**Protein kinase domain-containing protein (MAP2K3), Gallus gallus**

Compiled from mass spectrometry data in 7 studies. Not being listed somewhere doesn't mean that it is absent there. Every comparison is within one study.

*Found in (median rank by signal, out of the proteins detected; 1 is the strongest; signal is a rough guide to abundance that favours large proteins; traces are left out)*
- DT40 cells [rank 800 of 5100 (2 studies, 640 to 960)]
- bursa of Fabricius (Gallus gallus with Reticuloendotheliosis virus) [rank 1100 of 5600 (1 study)]
- embryonic fibroblasts [rank 1000 of 2300 (1 study)]
- midbrain [rank 2700 of 5800 (1 study)]
- brain [rank 3500 of 6300 (1 study)]

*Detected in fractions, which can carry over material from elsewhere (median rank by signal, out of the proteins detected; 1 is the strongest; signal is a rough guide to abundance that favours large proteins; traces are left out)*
- DT40 cells, chromatin [rank 550 of 4200 (1 study)]

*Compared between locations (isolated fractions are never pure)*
- Gallus gallus embryo cells; migrasomes (collagen) vs cell body: 1.8x lower (n=3)
- Gallus gallus embryo cells; migrasomes (trypsin) vs cell body: 2x lower (n=2)